Title: Sus scrofa LRRFIP2, LRR binding FLII interacting protein 2

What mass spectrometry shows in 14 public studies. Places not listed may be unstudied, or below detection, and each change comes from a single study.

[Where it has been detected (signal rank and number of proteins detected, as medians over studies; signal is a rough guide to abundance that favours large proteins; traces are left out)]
- distal colon | no. 920 of 3200 (1 study)
- stomach fundus | no. 860 of 2400 (1 study)
- cecum | no. 1100 of 3500 (1 study)
- lung | no. 1300 of 4600 (1 study)
- endometrium | no. 1500 of 5100 (1 study)
- right ventricle | no. 1500 of 5000 (1 study)
- stomach pylorus | no. 1300 of 3000 (1 study)
- heart left ventricle | no. 1300 of 2400 (2 studies, 860 to 1700)
- pancreatic ductal organoids | no. 2300 of 8300 (1 study)
- right atrium | no. 1900 of 5200 (1 study)
- left ventricle | no. 1900 of 5000 (1 study)
- left atrium | no. 2000 of 5200 (1 study)
- caudate nucleus | no. 2400 of 5100 (1 study)
- cerebral cortex | no. 2300 of 4600 (1 study)
- liver | no. 2700 of 5600 (1 study)
- proximal colon | no. 2300 of 3500 (1 study)
- anterior pituitary cells | no. 3100 of 6400 (1 study)
- granulosa cells | no. 2800 of 4300 (1 study)
- lung | no. 3400 of 6100 (1 study)
- longissimus dorsi muscle | no. 3200 of 5100 (1 study)
- pancreas | no. 3800 of 6000 (1 study)